**Hydroxymethylpyrimidine**

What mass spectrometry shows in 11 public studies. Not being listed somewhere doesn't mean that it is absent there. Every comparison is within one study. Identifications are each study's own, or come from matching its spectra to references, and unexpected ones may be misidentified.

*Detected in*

colon contents (Mus musculus); 2 studies
cecal contents (Mus musculus); 2 studies
edible part (Cicer arietinum); 1 study
edible part (Glycine max); 1 study
feces (Homo sapiens); 1 study
feces (Mus musculus); 1 study
blood plasma (Mus musculus); 1 study
cecum (Mus musculus with Escherichia coli); 1 study
cecum (Mus musculus); 1 study
blood serum (Mus musculus); 1 study
stomach contents (Mus musculus); 1 study
proximal small intestine contents (Mus musculus); 1 study
mid small intestine contents (Mus musculus); 1 study
distal small intestine contents (Mus musculus); 1 study
rumen fluid (Ovis aries); 1 study
edible part (Phaseolus vulgaris); 1 study
edible part (Pyrus communis); 1 study
edible part (Solanum lycopersicum); 1 study

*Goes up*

week 2 vs week 1 after diagnosis — stool of people with primary Clostridioides difficile infection — 1.7× (n=46)
week 4 vs week 1 after diagnosis — stool of people with primary Clostridioides difficile infection — 2.5× (n=36)

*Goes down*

amoxicillin vs vehicle — luminal contents of the cecum of C57BL/6 mice — 9.1× (n=6)
amoxicillin vs vehicle — luminal contents of the colon of C57BL/6 mice — 4.9× (n=5)